**THY-2 (Bifunctional dihydrofolate reductase-thymidylate synthase 2) in Arabidopsis thaliana**

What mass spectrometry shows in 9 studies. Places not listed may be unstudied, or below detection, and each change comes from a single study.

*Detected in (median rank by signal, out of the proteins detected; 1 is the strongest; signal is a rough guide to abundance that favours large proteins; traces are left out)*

• shoot — no. 2500 of 5300 (2 studies, 2300 to 2800)
• seedling — no. 3400 of 5700 (4 studies, 1800 to 3500)
• root — no. 3900 of 7600 (3 studies, 1800 to 5000)
• seed — no. 4100 of 7800 (1 study)

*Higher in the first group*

• 150 mM NaCl for 2 days vs untreated, in Col-0 [seedlings of Arabidopsis thaliana Col-0]: 2.8× (n=3)